# CAND1, Cullin-associated NEDD8-dissociated protein 1, Bos taurus

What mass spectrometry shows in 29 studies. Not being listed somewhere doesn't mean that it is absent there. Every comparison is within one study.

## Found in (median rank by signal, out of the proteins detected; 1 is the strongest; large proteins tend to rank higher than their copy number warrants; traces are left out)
embryo  no. 42 of 1700 (1 study)
8-12 cell embryo  no. 43 of 1600 (1 study)
4-6 cell embryo  no. 67 of 1600 (1 study)
arcuate nucleus  no. 110 of 4300 (1 study)
rumen epithelium  no. 130 of 3000 (1 study)
kidney  no. 230 of 5200 (1 study)
oocytes  no. 86 of 700 (2 studies, 38 to 130)
anterior pituitary  no. 210 of 3800 (1 study)
blastocyst  no. 190 of 2200 (2 studies, 140 to 230)
submandibular gland  no. 260 of 3100 (1 study)
MDBK cells  no. 260 of 3100 (1 study)
MDBK cells (Bos taurus with Caprine alphaherpesvirus 1)  no. 260 of 3100 (1 study)
peripheral blood lymphocytes  no. 220 of 1900 (1 study)
cerebral cortex  no. 180 of 1200 (1 study)
testis  no. 440 of 4400 (1 study)
granulosa cells  no. 440 of 4100 (1 study)
endometrial epithelial cells  no. 310 of 1700 (1 study)
corpus luteum  no. 340 of 1700 (1 study)
soft palate epithelial cells (Bos taurus with Foot-and-mouth disease virus)  no. 640 of 2400 (1 study)
vitreous humor  no. 460 of 1200 (1 study)
cumulus cells  no. 640 of 2100 (1 study)
myoblasts  no. 1000 of 4800 (1 study)
sperm  no. 670 of 1700 (3 studies, 440 to 680)
milk somatic cells  no. 1000 of 1500 (1 study)

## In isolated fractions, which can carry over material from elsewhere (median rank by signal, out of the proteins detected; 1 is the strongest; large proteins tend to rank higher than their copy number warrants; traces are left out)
lens cortex, insoluble fraction  no. 130 of 1200 (1 study)
vitreous humor, extracellular vesicles  no. 130 of 970 (1 study)
fetal bovine serum, small extracellular vesicles  no. 160 of 800 (1 study)
BL20 cells, extracellular vesicles (Bos taurus with Theileria annulata)  no. 240 of 810 (1 study)
seminal plasma, extracellular vesicles  no. 420 of 1800 (1 study)
uterine fluid, extracellular vesicles  no. 540 of 2100 (1 study)

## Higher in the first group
heat inactivation after EV depletion vs heat inactivation before EV depletion — small extracellular vesicles isolated by ultracentrifugation from foetal bovine serum — 1.5-fold (n=3)